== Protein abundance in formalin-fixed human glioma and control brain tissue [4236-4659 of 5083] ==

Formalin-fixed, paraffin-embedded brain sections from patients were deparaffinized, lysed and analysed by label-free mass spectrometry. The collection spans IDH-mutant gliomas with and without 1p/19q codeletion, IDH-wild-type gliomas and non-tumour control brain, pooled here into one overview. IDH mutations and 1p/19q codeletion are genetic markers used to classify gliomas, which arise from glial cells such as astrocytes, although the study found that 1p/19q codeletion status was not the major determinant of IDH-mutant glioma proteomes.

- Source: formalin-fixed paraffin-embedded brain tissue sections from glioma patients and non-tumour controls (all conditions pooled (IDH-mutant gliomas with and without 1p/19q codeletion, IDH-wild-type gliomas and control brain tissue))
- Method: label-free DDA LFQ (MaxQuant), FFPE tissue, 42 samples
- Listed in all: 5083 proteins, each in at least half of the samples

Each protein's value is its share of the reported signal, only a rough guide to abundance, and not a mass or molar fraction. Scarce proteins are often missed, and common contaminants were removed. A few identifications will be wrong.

Gene,Accession,Description,Amount (ppm)
PPFIA4,O75335,Liprin-alpha-4,7.5
GRAMD2B,Q96HH9,GRAM domain-containing protein 2B,7.5
C1S,P09871,Complement C1s subcomponent,7.5
RSF1,Q96T23,Remodeling and spacing factor 1,7.5
EDC3,Q96F86,Enhancer of mRNA-decapping protein 3,7.5
PITPNM3,Q9BZ71,Membrane-associated phosphatidylinositol transfer protein 3,7.5
NIBAN1,Q9BZQ8,Protein Niban 1,7.5
ARHGEF17,Q96PE2,Rho guanine nucleotide exchange factor 17,7.4
GPT2,Q8TD30,Alanine aminotransferase 2,7.4
SYT5,O00445,Synaptotagmin-5,7.4
TUB,P50607,Tubby protein homolog,7.4
SDHC,Q99643,"Succinate dehydrogenase cytochrome b560 subunit, mitochondrial",7.4
ITIH5,Q86UX2,Inter-alpha-trypsin inhibitor heavy chain H5,7.4
TRAPPC8,Q9Y2L5,Trafficking protein particle complex subunit 8,7.4
COQ7,Q99807,"NADPH-dependent 3-demethoxyubiquinone 3-hydroxylase, mitochondrial",7.4
GTF2F2,P13984,General transcription factor IIF subunit 2,7.4
HDDC3,Q8N4P3,"Guanosine-3',5'-bis(diphosphate) 3'-pyrophosphohydrolase MESH1",7.4
TTC9B,Q8N6N2,Tetratricopeptide repeat protein 9B,7.4
RHBDD2,Q6NTF9,Rhomboid domain-containing protein 2,7.4
ZNF326,Q5BKZ1,DBIRD complex subunit ZNF326,7.4
BOP1,Q14137,Ribosome biogenesis protein BOP1,7.4
KDM3B,Q7LBC6,Lysine-specific demethylase 3B,7.4
LIG3,P49916,DNA ligase 3,7.4
PPP3R1,P63098,Calcineurin subunit B type 1,7.4
PCDH10,Q9P2E7,Protocadherin-10,7.4
RCAN1,P53805,Calcipressin-1,7.3
COG4,Q9H9E3,Conserved oligomeric Golgi complex subunit 4,7.3
JMJD7/PLA2G4B,P0C870,Bifunctional peptidase and (3S)-lysyl hydroxylase JMJD7,7.3
MCEE,Q96PE7,"Methylmalonyl-CoA epimerase, mitochondrial",7.3
ISCA2,Q86U28,"Iron-sulfur cluster assembly 2 homolog, mitochondrial",7.3
PARP9,Q8IXQ6,Protein mono-ADP-ribosyltransferase PARP9,7.3
PPBP,P02775,Platelet basic protein,7.3
MCM7,P33993,DNA replication licensing factor MCM7,7.3
CSTF1,Q05048,Cleavage stimulation factor subunit 1,7.3
PPP4C,P60510,Serine/threonine-protein phosphatase 4 catalytic subunit,7.3
ACAP2,Q15057,"Arf-GAP with coiled-coil, ANK repeat and PH domain-containing protein 2",7.3
PTPRN2,Q92932,Receptor-type tyrosine-protein phosphatase N2,7.3
DPYD,Q12882,Dihydropyrimidine dehydrogenase [NADP(+)],7.3
KALRN,O60229,Kalirin,7.3
GDE1,Q9NZC3,Glycerophosphodiester phosphodiesterase 1,7.2
NRDC,O43847,Nardilysin,7.2
MSTO1,Q9BUK6,Protein misato homolog 1,7.2
BECN1,Q14457,Beclin-1,7.2
PLSCR3,Q9NRY6,Phospholipid scramblase 3,7.2
LPCAT3,Q6P1A2,Lysophospholipid acyltransferase 5,7.2
DUSP23,Q9BVJ7,Dual specificity protein phosphatase 23,7.2
CRACD,Q6ZU35,Capping protein-inhibiting regulator of actin dynamics,7.2
LYSMD1,Q96S90,LysM and putative peptidoglycan-binding domain-containing protein 1,7.2
LYZ,P61626,Lysozyme C,7.2
AEBP1,Q8IUX7,Adipocyte enhancer-binding protein 1,7.2
CLIP3,Q96DZ5,CAP-Gly domain-containing linker protein 3,7.2
ATP2C1,P98194,Calcium-transporting ATPase type 2C member 1,7.2
ENTPD1,P49961,Ectonucleoside triphosphate diphosphohydrolase 1,7.1
DRAP1,Q14919,Dr1-associated corepressor,7.1
COX7B,P24311,"Cytochrome c oxidase subunit 7B, mitochondrial",7.1
SH3BP1,Q9Y3L3,SH3 domain-binding protein 1,7.1
SCAMP4,Q969E2,Secretory carrier-associated membrane protein 4,7.1
NECTIN2,Q92692,Nectin-2,7.1
SEMA4D,Q92854,Semaphorin-4D,7.1
XPO4,Q9C0E2,Exportin-4,7.1
BBS1,Q8NFJ9,BBSome complex member BBS1,7.1
CELSR2,Q9HCU4,Cadherin EGF LAG seven-pass G-type receptor 2,7.1
PAPOLA/PAPOLB,P51003,Poly(A) polymerase alpha,7.1
CLNS1A,P54105,Methylosome subunit pICln,7.1
DAAM1,Q9Y4D1,Disheveled-associated activator of morphogenesis 1,7.1
CSNK1E,P49674,Casein kinase I isoform epsilon,7
ELAVL2,Q12926,ELAV-like protein 2,7
LDAH,Q9H6V9,Lipid droplet-associated hydrolase,7
LEMD3,Q9Y2U8,Inner nuclear membrane protein Man1,7
PARS2,Q7L3T8,"Probable proline--tRNA ligase, mitochondrial",7
FBXO7,Q9Y3I1,F-box only protein 7,7
ERGIC3,Q9Y282,Endoplasmic reticulum-Golgi intermediate compartment protein 3,7
DOLPP1,Q86YN1,Dolichyldiphosphatase 1,7
AHCTF1,Q8WYP5,Protein ELYS,7
GTPBP4,Q9BZE4,GTP-binding protein 4,7
USE1,Q9NZ43,Vesicle transport protein USE1,7
CNNM3,Q8NE01,Metal transporter CNNM3,7
IFT25,Q9Y547,Intraflagellar transport protein 25 homolog,7
LGI4,Q8N135,Leucine-rich repeat LGI family member 4,7
WDR36,Q8NI36,WD repeat-containing protein 36,7
PRMT3,O60678,Protein arginine N-methyltransferase 3,7
FKBP5,Q13451,Peptidyl-prolyl cis-trans isomerase FKBP5,7
LRATD2,Q96KN1,Protein LRATD2,6.9
MEST,Q5EB52,Mesoderm-specific transcript homolog protein,6.9
UBE4B,O95155,Ubiquitin conjugation factor E4 B,6.9
F12,P00748,Coagulation factor XII,6.9
POLR1C,O15160,DNA-directed RNA polymerases I and III subunit RPAC1,6.9
FOCAD,Q5VW36,Focadhesin,6.9
NT5C1A,Q9BXI3,Cytosolic 5'-nucleotidase 1A,6.9
PLD2,O14939,Phospholipase D2,6.9
NTMT1,Q9BV86,N-terminal Xaa-Pro-Lys N-methyltransferase 1,6.9
NF2,P35240,Merlin,6.9
MFGE8,Q08431,Lactadherin,6.9
SEC11A,P67812,Signal peptidase complex catalytic subunit SEC11A,6.9
CPS1,P31327,"Carbamoyl-phosphate synthase [ammonia], mitochondrial",6.9
FBXO21,O94952,F-box only protein 21,6.9
ICA1,Q05084,Islet cell autoantigen 1,6.9
AKR7A3,O95154,Aldo-keto reductase family 7 member A3,6.9
AKTIP,Q9H8T0,AKT-interacting protein,6.8
FOXRED1,Q96CU9,FAD-dependent oxidoreductase domain-containing protein 1,6.8
MRPL16,Q9NX20,Large ribosomal subunit protein uL16m,6.8
FBN1,P35555,Fibrillin-1,6.8
MRPS10,P82664,Small ribosomal subunit protein uS10m,6.8
PODXL2,Q9NZ53,Podocalyxin-like protein 2,6.8
ASCC1,Q8N9N2,Activating signal cointegrator 1 complex subunit 1,6.8
TRIM32,Q13049,E3 ubiquitin-protein ligase TRIM32,6.8
FAM131B,Q86XD5,Protein FAM131B,6.8
NINJ2,Q9NZG7,Ninjurin-2,6.8
GPC4,O75487,Glypican-4,6.8
APBA2,Q99767,Amyloid-beta A4 precursor protein-binding family A member 2,6.8
WASHC3,Q9Y3C0,WASH complex subunit 3,6.8
SLAIN1,Q8ND83,SLAIN motif-containing protein 1,6.8
SLC35F6,Q8N357,Solute carrier family 35 member F6,6.8
UPF2,Q9HAU5,Regulator of nonsense transcripts 2,6.7
MAGED4,Q96JG8,Melanoma-associated antigen D4,6.7
EML1,O00423,Echinoderm microtubule-associated protein-like 1,6.7
MPO,P05164,Myeloperoxidase,6.7
RING1,Q06587,E3 ubiquitin-protein ligase RING1,6.7
TRMT5,Q32P41,tRNA (guanine(37)-N(1))-methyltransferase,6.7
APC,P25054,Adenomatous polyposis coli protein,6.7
PIP5K1A,Q99755,Phosphatidylinositol 4-phosphate 5-kinase type-1 alpha,6.7
CPNE7,Q9UBL6,Copine-7,6.7
PPP3CC,P48454,Serine/threonine-protein phosphatase 2B catalytic subunit gamma isoform,6.7
NMD3,Q96D46,60S ribosomal export protein NMD3,6.7
MCM2,P49736,DNA replication licensing factor MCM2,6.7
MLH1,P40692,DNA mismatch repair protein Mlh1,6.7
RAB3B,P20337,Ras-related protein Rab-3B,6.7
SNPH,O15079,Syntaphilin,6.7
MTMR12,Q9C0I1,Myotubularin-related protein 12,6.6
RABEP2,Q9H5N1,Rab GTPase-binding effector protein 2,6.6
POGZ,Q7Z3K3,Pogo transposable element with ZNF domain,6.6
KLHL22,Q53GT1,Kelch-like protein 22,6.6
CBX8,Q9HC52,Chromobox protein homolog 8,6.6
DHRS11,Q6UWP2,Dehydrogenase/reductase SDR family member 11,6.6
SCO2,O43819,"Protein SCO2 homolog, mitochondrial",6.6
C6,P13671,Complement component C6,6.6
LMBRD2,Q68DH5,G-protein coupled receptor-associated protein LMBRD2,6.5
MX1,P20591,Interferon-induced GTP-binding protein Mx1,6.5
NCK1,P16333,SH2/SH3 adapter protein NCK1,6.5
CNNM2,Q9H8M5,Metal transporter CNNM2,6.5
MCM5,P33992,DNA replication licensing factor MCM5,6.5
PTPN6,P29350,Tyrosine-protein phosphatase non-receptor type 6,6.5
APLP2,Q06481,Amyloid beta precursor like protein 2,6.5
RAB33A,Q14088,Ras-related protein Rab-33A,6.5
IRF2BPL,Q9H1B7,Probable E3 ubiquitin-protein ligase IRF2BPL,6.5
CDK14,O94921,Cyclin-dependent kinase 14,6.5
JPT2,Q9H910,Jupiter microtubule associated homolog 2,6.5
SEC24D,O94855,Protein transport protein Sec24D,6.5
PLPPR4,Q7Z2D5,Phospholipid phosphatase-related protein type 4,6.5
MRPL28,Q13084,Large ribosomal subunit protein bL28m,6.4
MFN1,Q8IWA4,Mitofusin-1,6.4
SYNRG,Q9UMZ2,Synergin gamma,6.4
LSM14B,Q9BX40,Protein LSM14 homolog B,6.4
GRIK3,Q13003,"Glutamate receptor ionotropic, kainate 3",6.4
ADAM11,O75078,Disintegrin and metalloproteinase domain-containing protein 11,6.4
INPP5K,Q9BT40,Inositol polyphosphate 5-phosphatase K,6.4
DTX3,Q8N9I9,Probable E3 ubiquitin-protein ligase DTX3,6.4
CTIF,O43310,CBP80/20-dependent translation initiation factor,6.4
SAMD4B,Q5PRF9,Protein Smaug homolog 2,6.4
GPN1,Q9HCN4,GPN-loop GTPase 1,6.4
UAP1,Q16222,UDP-N-acetylhexosamine pyrophosphorylase,6.3
CERS2,Q96G23,Ceramide synthase 2,6.3
FAM210A,Q96ND0,Protein FAM210A,6.3
RPIA,P49247,Ribose-5-phosphate isomerase,6.3
RMDN2,Q96LZ7,Regulator of microtubule dynamics protein 2,6.3
TMED1,Q13445,Transmembrane emp24 domain-containing protein 1,6.3
MTIF2,P46199,"Translation initiation factor IF-2, mitochondrial",6.3
H2AC6,Q93077,Histone H2A type 1-C,6.3
FIP1L1,A0A0B4J203,,6.3
IQSEC3,Q9UPP2,IQ motif and SEC7 domain-containing protein 3,6.3
TMEM160,Q9NX00,Transmembrane protein 160,6.3
BLOC1S1,P78537,Biogenesis of lysosome-related organelles complex 1 subunit 1,6.3
SYNJ2,O15056,Synaptojanin-2,6.3
LSM12,Q3MHD2,Protein LSM12,6.3
RGMA,Q96B86,Repulsive guidance molecule A,6.3
ANPEP,P15144,Aminopeptidase N,6.3
ADI1,Q9BV57,Acireductone dioxygenase,6.3
SMG9,Q9H0W8,Nonsense-mediated mRNA decay factor SMG9,6.3
ZC3H4,Q9UPT8,Zinc finger CCCH domain-containing protein 4,6.3
ATPAF2,Q8N5M1,ATP synthase mitochondrial F1 complex assembly factor 2,6.3
MRPS35,P82673,Small ribosomal subunit protein mS35,6.2
CPSF2,Q9P2I0,Cleavage and polyadenylation specificity factor subunit 2,6.2
PDZD11,Q5EBL8,PDZ domain-containing protein 11,6.2
ASH2L,Q9UBL3,Set1/Ash2 histone methyltransferase complex subunit ASH2,6.2
IMPACT,Q9P2X3,Protein IMPACT,6.2
TDRKH,Q9Y2W6,Tudor and KH domain-containing protein,6.2
SELENOF,O60613,Selenoprotein F,6.2
PGPEP1,Q9NXJ5,Pyroglutamyl-peptidase 1,6.2
FBXW11/BTRC,Q9UKB1,F-box/WD repeat-containing protein 11,6.2
MRPS17,Q9Y2R5,Small ribosomal subunit protein uS17m,6.2
ROBO1,Q9Y6N7,Roundabout homolog 1,6.2
PSMG2,Q969U7,Proteasome assembly chaperone 2,6.2
KCNJ10,P78508,ATP-sensitive inward rectifier potassium channel 10,6.2
AKT1S1,Q96B36,Proline-rich AKT1 substrate 1,6.2
HMGN5,P82970,High mobility group nucleosome-binding domain-containing protein 5,6.2
GGACT,Q9BVM4,Gamma-glutamylaminecyclotransferase,6.1
FCGR1A/FCGR1BP,P12314,High affinity immunoglobulin gamma Fc receptor I,6.1
DR1,Q01658,Protein Dr1,6.1
GNPAT,O15228,Dihydroxyacetone phosphate acyltransferase,6.1
PDIA5,Q14554,Protein disulfide-isomerase A5,6.1
PDLIM1,O00151,PDZ and LIM domain protein 1,6.1
NHP2,Q9NX24,H/ACA ribonucleoprotein complex subunit 2,6.1
CD109,Q6YHK3,CD109 antigen,6.1
SPCS3,P61009,Signal peptidase complex subunit 3,6.1
LIN7B,Q9HAP6,Protein lin-7 homolog B,6.1
UEVLD,Q8IX04,Ubiquitin-conjugating enzyme E2 variant 3,6.1
LAS1L,Q9Y4W2,Ribosomal biogenesis protein LAS1L,6.1
PODXL,O00592,Podocalyxin,6.1
PPP1R14B,Q96C90,Protein phosphatase 1 regulatory subunit 14B,6.1
CACNA1E,Q15878,Voltage-dependent R-type calcium channel subunit alpha-1E,6.1
LPGAT1,Q92604,Acyl-CoA:lysophosphatidylglycerol acyltransferase 1,6.1
CACNG8,Q8WXS5,Voltage-dependent calcium channel gamma-8 subunit,6.1
PPP4R1,Q8TF05,Serine/threonine-protein phosphatase 4 regulatory subunit 1,6.1
FMNL1,O95466,Formin-like protein 1,6.1
MCM6,Q14566,DNA replication licensing factor MCM6,6.1
NGLY1,Q96IV0,Peptide-N(4)-(N-acetyl-beta-glucosaminyl)asparagine amidase,6
SPHK2,Q9NRA0,Sphingosine kinase 2,6
TTC9,Q92623,Tetratricopeptide repeat protein 9A,6
ANKRD28,O15084,Serine/threonine-protein phosphatase 6 regulatory ankyrin repeat subunit A,6
PRP4K,Q13523,Serine/threonine-protein kinase PRP4 homolog,6
UBE2J1,Q9Y385,Ubiquitin-conjugating enzyme E2 J1,6
JAGN1,Q8N5M9,Protein jagunal homolog 1,6
PGAM2,P15259,Phosphoglycerate mutase 2,6
GALK2,Q01415,N-acetylgalactosamine kinase,6
TBCK,Q8TEA7,TBC domain-containing protein kinase-like protein,6
S1PR5,Q9H228,Sphingosine 1-phosphate receptor 5,6
SYT17,Q9BSW7,Synaptotagmin-17,6
SFXN4,Q6P4A7,Sideroflexin-4,6
TCEAL4,Q96EI5,Transcription elongation factor A protein-like 4,6
NPC2,P61916,NPC intracellular cholesterol transporter 2,6
CUTC,Q9NTM9,Copper homeostasis protein cutC homolog,6
DNMBP,Q6XZF7,Dynamin-binding protein,5.9
NOS1,P29475,Nitric oxide synthase 1,5.9
LDHD,Q86WU2,"Probable D-lactate dehydrogenase, mitochondrial",5.9
COG6,Q9Y2V7,Conserved oligomeric Golgi complex subunit 6,5.9
DAGLA,Q9Y4D2,Diacylglycerol lipase-alpha,5.9
EBNA1BP2,Q99848,Probable rRNA-processing protein EBP2,5.9
CNOT2,Q9NZN8,CCR4-NOT transcription complex subunit 2,5.9
FNBP1,Q96RU3,Formin-binding protein 1,5.9
ITM2B,Q9Y287,Integral membrane protein 2B,5.9
IRF9,Q00978,Interferon regulatory factor 9,5.9
DBR1,Q9UK59,Lariat debranching enzyme,5.9
PDLIM4,P50479,PDZ and LIM domain protein 4,5.9
VAV2,P52735,Guanine nucleotide exchange factor VAV2,5.9
GTF3C5,Q9Y5Q8,General transcription factor 3C polypeptide 5,5.9
ATG16L1,Q676U5,Autophagy-related protein 16-1,5.9
RPS6KA5,O75582,Ribosomal protein S6 kinase alpha-5,5.9
POFUT2,Q9Y2G5,GDP-fucose protein O-fucosyltransferase 2,5.9
SCAF8,Q9UPN6,SR-related and CTD-associated factor 8,5.9
MEGF8,Q7Z7M0,Multiple epidermal growth factor-like domains protein 8,5.9
DDX39A,O00148,ATP-dependent RNA helicase DDX39A,5.9
ALDH1A2,O94788,Retinal dehydrogenase 2,5.9
ETNPPL,Q8TBG4,Ethanolamine-phosphate phospho-lyase,5.8
SPATS2L,Q9NUQ6,SPATS2-like protein,5.8
FBXO44,Q9H4M3,F-box only protein 44,5.8
QTRT1,Q9BXR0,Queuine tRNA-ribosyltransferase catalytic subunit 1,5.8
MICALL1,Q8N3F8,MICAL-like protein 1,5.8
SHISA7,A6NL88,Protein shisa-7,5.8
GSTM5,P46439,Glutathione S-transferase Mu 5,5.8
CD163,Q86VB7,Scavenger receptor cysteine-rich type 1 protein M130,5.8
UBFD1,O14562,Ubiquitin domain-containing protein UBFD1,5.8
PLEKHA1,Q9HB21,Pleckstrin homology domain-containing family A member 1,5.8
INTS3,Q68E01,Integrator complex subunit 3,5.8
WTAP,Q15007,Pre-mRNA-splicing regulator WTAP,5.8
LYRM7,Q5U5X0,Complex III assembly factor LYRM7,5.8
TGOLN2,O43493,Trans-Golgi network integral membrane protein 2,5.8
CLYBL,Q8N0X4,"Citramalyl-CoA lyase, mitochondrial",5.8
WLS,Q5T9L3,Protein wntless homolog,5.8
MRPS9,P82933,Small ribosomal subunit protein uS9m,5.8
SH2B1,Q9NRF2,SH2B adapter protein 1,5.8
NDUFAF6,Q330K2,"NADH dehydrogenase (ubiquinone) complex I, assembly factor 6",5.8
TMED8,Q6PL24,Protein TMED8,5.8
TIMM8B,Q9Y5J9,Mitochondrial import inner membrane translocase subunit Tim8 B,5.8
ITPRID2,P28290,Protein ITPRID2,5.8
PRKG1,Q13976,cGMP-dependent protein kinase 1,5.8
PMM2,O15305,Phosphomannomutase 2,5.7
TAX1BP1,Q86VP1,Tax1-binding protein 1,5.7
PARP4,Q9UKK3,Protein mono-ADP-ribosyltransferase PARP4,5.7
COQ3,Q9NZJ6,"Ubiquinone biosynthesis O-methyltransferase, mitochondrial",5.7
NDUFAF3,Q9BU61,NADH dehydrogenase [ubiquinone] 1 alpha subcomplex assembly factor 3,5.7
CDKN2AIP,Q9NXV6,CDKN2A-interacting protein,5.7
BUD31,P41223,Protein BUD31 homolog,5.7
CRABP1,P29762,Cellular retinoic acid-binding protein 1,5.7
VTI1A,Q96AJ9,Vesicle transport through interaction with t-SNAREs homolog 1A,5.7
NDUFB2,O95178,"NADH dehydrogenase [ubiquinone] 1 beta subcomplex subunit 2, mitochondrial",5.7
DGKA,P23743,Diacylglycerol kinase alpha,5.6
GABRB1,P18505,Gamma-aminobutyric acid receptor subunit beta-1,5.6
IFI35,P80217,Interferon-induced 35 kDa protein,5.6
TUSC2,O75896,Tumor suppressor candidate 2,5.6
NUDT12,Q9BQG2,NAD-capped RNA hydrolase NUDT12,5.6
CLPTM1L,Q96KA5,Lipid scramblase CLPTM1L,5.6
RPS6KA1,Q15418,Ribosomal protein S6 kinase alpha-1,5.6
COX15,Q7KZN9,Heme A synthase COX15,5.6
CA3,P07451,Carbonic anhydrase 3,5.6
NOL9,Q5SY16,Polynucleotide 5'-hydroxyl-kinase NOL9,5.6
USP32,Q8NFA0,Ubiquitin carboxyl-terminal hydrolase 32,5.6
UBE2Q1,Q7Z7E8,Ubiquitin-conjugating enzyme E2 Q1,5.6
RANBP9,Q96S59,Ran-binding protein 9,5.5
MRC2,Q9UBG0,C-type mannose receptor 2,5.5
TMEM97,Q5BJF2,Sigma intracellular receptor 2,5.5
PSD,A5PKW4,PH and SEC7 domain-containing protein 1,5.5
CD2BP2,O95400,CD2 antigen cytoplasmic tail-binding protein 2,5.5
IDS,P22304,Iduronate 2-sulfatase,5.5
COMMD3,Q9UBI1,COMM domain-containing protein 3,5.5
LMF2,Q9BU23,Lipase maturation factor 2,5.5
PDCL3,Q9H2J4,Phosducin-like protein 3,5.5
RBM42,Q9BTD8,RNA-binding protein 42,5.5
CFI,P05156,Complement factor I,5.5
TMEM87A,Q8NBN3,Transmembrane protein 87A,5.5
HACD2,Q6Y1H2,Very-long-chain (3R)-3-hydroxyacyl-CoA dehydratase 2,5.5
TP53BP2,Q13625,Apoptosis-stimulating of p53 protein 2,5.5
IRF2BP2,Q7Z5L9,Interferon regulatory factor 2-binding protein 2,5.5
PSEN1/PSEN2,P49768,Presenilin-1,5.5
RASA3,Q14644,Ras GTPase-activating protein 3,5.4
NXN,Q6DKJ4,Nucleoredoxin,5.4
THUMPD3,Q9BV44,tRNA (guanine(6)-N(2))-methyltransferase THUMP3,5.4
LUC7L,Q9NQ29,Putative RNA-binding protein Luc7-like 1,5.4
SLC2A13,Q96QE2,Proton myo-inositol cotransporter,5.4
FAM136A,Q96C01,Protein FAM136A,5.4
MDC1,Q14676,Mediator of DNA damage checkpoint protein 1,5.4
FDX1,P10109,"Adrenodoxin, mitochondrial",5.4
YBX3,P16989,Y-box-binding protein 3,5.4
CENPV,Q7Z7K6,Centromere protein V,5.4
PGLYRP2,Q96PD5,N-acetylmuramoyl-L-alanine amidase,5.4
HK2,P52789,Hexokinase-2,5.4
WDR17,Q8IZU2,WD repeat-containing protein 17,5.4
LYSMD2,Q8IV50,LysM and putative peptidoglycan-binding domain-containing protein 2,5.4
RRP9,O43818,U3 small nucleolar RNA-interacting protein 2,5.3
ABL2,P42684,Tyrosine-protein kinase ABL2,5.3
PRPF38A,Q8NAV1,Pre-mRNA-splicing factor 38A,5.3
NINJ1,Q92982,Ninjurin-1,5.3
DECR2,Q9NUI1,"Peroxisomal 2,4-dienoyl-CoA reductase [(3E)-enoyl-CoA-producing]",5.3
BICD2,Q8TD16,Protein bicaudal D homolog 2,5.3
HERC1,Q15751,Probable E3 ubiquitin-protein ligase HERC1,5.3
ATP8A2,Q9NTI2,Phospholipid-transporting ATPase IB,5.3
ADAM17,P78536,Disintegrin and metalloproteinase domain-containing protein 17,5.3
CFAP36,Q96G28,Cilia- and flagella-associated protein 36,5.3
VKORC1L1,Q8N0U8,Vitamin K epoxide reductase complex subunit 1-like protein 1,5.3
ADCY1,Q08828,Adenylate cyclase type 1,5.3
FUNDC1,Q8IVP5,FUN14 domain-containing protein 1,5.3
SMPD3,Q9NY59,Sphingomyelin phosphodiesterase 3,5.3
CADPS2,Q86UW7,Calcium-dependent secretion activator 2,5.3
SLC39A6,Q13433,Zinc transporter ZIP6,5.3
RASSF2,P50749,Ras association domain-containing protein 2,5.2
RMC1,Q96DM3,Regulator of MON1-CCZ1 complex,5.2
CTSL,P07711,Procathepsin L,5.2
ATM,Q13315,Serine-protein kinase ATM,5.2
PGM5,Q15124,Phosphoglucomutase-like protein 5,5.2
CD82,P27701,CD82 antigen,5.2
PCIF1,Q9H4Z3,mRNA (2'-O-methyladenosine-N(6)-)-methyltransferase,5.2
KAZN,Q674X7,Kazrin,5.2
TMED5,Q9Y3A6,Transmembrane emp24 domain-containing protein 5,5.2
IFT140,Q96RY7,Intraflagellar transport protein 140 homolog,5.2
MEPCE,Q7L2J0,7SK snRNA methylphosphate capping enzyme,5.2
PXDN,Q92626,Peroxidasin homolog,5.2
PPP2R2D,Q66LE6,Serine/threonine-protein phosphatase 2A 55 kDa regulatory subunit B delta isoform,5.2
DERPC,P0CG12,Decreased expression in renal and prostate cancer protein,5.2
NBN,O60934,Nibrin,5.2
PMM1,Q92871,Phosphomannomutase 1,5.2
IPO4,Q8TEX9,Importin-4,5.2
STAB1,Q9NY15,Stabilin-1,5.2
RBX1,P62877,E3 ubiquitin-protein ligase RBX1,5.2
VASN,Q6EMK4,Vasorin,5.2
DCTPP1,Q9H773,dCTP pyrophosphatase 1,5.2
IFT122,Q9HBG6,Intraflagellar transport protein 122 homolog,5.2
TMT1B,Q6UX53,Thiol S-methyltransferase TMT1B,5.1
PTGS1,P23219,Prostaglandin G/H synthase 1,5.1
PTPN5,P54829,Tyrosine-protein phosphatase non-receptor type 5,5.1
CTSC,P53634,Dipeptidyl peptidase 1,5.1
SELENOO,Q9BVL4,"Protein adenylyltransferase SelO, mitochondrial",5.1
MZT2B/MZT2A,Q6NZ67,Mitotic-spindle organizing protein 2B,5.1
CYP20A1,Q6UW02,Cytochrome P450 20A1,5.1
CPT1C,Q8TCG5,Palmitoyl thioesterase CPT1C,5.1
ADGRB3,O60242,Adhesion G protein-coupled receptor B3,5.1
RINT1,Q6NUQ1,RAD50-interacting protein 1,5.1
CACNA1B,Q00975,Voltage-dependent N-type calcium channel subunit alpha-1B,5.1
ARHGAP25,P42331,Rho GTPase-activating protein 25,5.1
DHRS1,Q96LJ7,Dehydrogenase/reductase SDR family member 1,5.1
PTEN,P60484,"Phosphatidylinositol 3,4,5-trisphosphate 3-phosphatase and dual-specificity protein phosphatase PTEN",5.1
BNIP3L,O60238,BCL2/adenovirus E1B 19 kDa protein-interacting protein 3-like,5.1
PLA2G6,O60733,85/88 kDa calcium-independent phospholipase A2,5.1
COG8,Q96MW5,Conserved oligomeric Golgi complex subunit 8,5
TUBB1,Q9H4B7,Tubulin beta-1 chain,5
SEC61B,P60468,Protein transport protein Sec61 subunit beta,5
CDKL5,O76039,Cyclin-dependent kinase-like 5,5
ARL6,Q9H0F7,ADP-ribosylation factor-like protein 6,5
GPKOW,Q92917,G-patch domain and KOW motifs-containing protein,5
CWC15,Q9P013,Spliceosome-associated protein CWC15 homolog,5
STEAP3,Q658P3,Metalloreductase STEAP3,5
MRPL48,Q96GC5,Large ribosomal subunit protein mL48,5
FCER1G,P30273,High affinity immunoglobulin epsilon receptor subunit gamma,5
KIAA1191,Q96A73,Putative monooxygenase p33MONOX,5
TRMT1,Q9NXH9,tRNA (guanine(26)-N(2))-dimethyltransferase,5
CCM2,Q9BSQ5,Cerebral cavernous malformations 2 protein,5
TUBGCP6,Q96RT7,Gamma-tubulin complex component 6,5
VARS2,B7ZL25,"Valine--tRNA ligase, mitochondrial",5
GOPC,Q9HD26,Golgi-associated PDZ and coiled-coil motif-containing protein,4.9
EXOSC4,Q9NPD3,Exosome complex component RRP41,4.9
CMTR1,Q8N1G2,Cap-specific mRNA (nucleoside-2'-O-)-methyltransferase 1,4.9
GRM1,Q13255,Metabotropic glutamate receptor 1,4.9
TANGO2,Q6ICL3,Transport and Golgi organization protein 2 homolog,4.9
LXN,Q9BS40,Latexin,4.9
STX17,P56962,Syntaxin-17,4.9
PVALB,P20472,Parvalbumin alpha,4.9
MAPKAPK2,P49137,MAP kinase-activated protein kinase 2,4.9
OVCA2,Q8WZ82,Esterase OVCA2,4.9
ZNF638,Q14966,Zinc finger protein 638,4.9
CNTNAP5,Q8WYK1,Contactin-associated protein-like 5,4.9
PCBD2,Q9H0N5,Pterin-4-alpha-carbinolamine dehydratase 2,4.9
CACNA2D3,Q8IZS8,Voltage-dependent calcium channel subunit alpha-2/delta-3,4.9
COMMD7,Q86VX2,COMM domain-containing protein 7,4.9
LRBA,P50851,Lipopolysaccharide-responsive and beige-like anchor protein,4.9
CPNE8,Q86YQ8,Copine-8,4.8
NAA30,Q147X3,N-alpha-acetyltransferase 30,4.8
INSR,P06213,Insulin receptor,4.8
RASAL2,Q9UJF2,Ras GTPase-activating protein nGAP,4.8
CNOT3,O75175,CCR4-NOT transcription complex subunit 3,4.8
MRPL17,Q9NRX2,Large ribosomal subunit protein bL17m,4.8
RNF11,Q9Y3C5,RING finger protein 11,4.8
KIAA1671,Q9BY89,Uncharacterized protein KIAA1671,4.8
SYK,P43405,Tyrosine-protein kinase SYK,4.8
PJA2,O43164,E3 ubiquitin-protein ligase Praja-2,4.8
TEX2,Q8IWB9,Testis-expressed protein 2,4.8
TESC,Q96BS2,Calcineurin B homologous protein 3,4.8